cssR Transcriptional regulatory protein CssR in Bacillus subtilis

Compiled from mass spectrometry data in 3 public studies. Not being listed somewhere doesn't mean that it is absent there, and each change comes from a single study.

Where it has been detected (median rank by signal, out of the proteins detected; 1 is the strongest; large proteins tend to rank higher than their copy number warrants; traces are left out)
- pellicle biofilm — #1400 of 2500 (1 study)

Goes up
- 3% ethanol (60 min) vs untreated, in stressosome deletion strain [Bacillus subtilis PY79 cells with clean deletion of rsbRA-rsbS and all other stressosome components]: 1.8× (n=3)
- 3% ethanol (60 min) vs untreated, in rsbRA/rsbS stop-codon strain [Bacillus subtilis PY79 cells with stop codons in rsbRA and rsbS and deletion of other stressosome components]: 1.6× (n=3)
- transition phase vs late exponential phase, ymcA deletion [Bacillus subtilis 168 cells grown in LB]: 1.7× (n=4)
- transition phase vs late exponential phase, (p)ppGpp0 mutant [Bacillus subtilis 168 cells grown in LB]: 2.4× (n=4)
- transition phase vs late exponential phase, (p)ppGpp0 ymcA double mutant [Bacillus subtilis 168 cells grown in LB]: 2.1× (n=4)
- ymcA deletion vs wild type, late exponential phase [Bacillus subtilis 168 cells grown in LB]: 1.6× (n=4)
- ymcA deletion vs (p)ppGpp0 parent, late exponential phase [Bacillus subtilis 168 cells grown in LB]: 1.6× (n=4)
- 20 h vs 8 h of biofilm growth [pellicle biofilm of Bacillus subtilis NCIB 3610]: 1.5× (n=3)
- 32 h vs 8 h of biofilm growth [pellicle biofilm of Bacillus subtilis NCIB 3610]: 1.9× (n=3)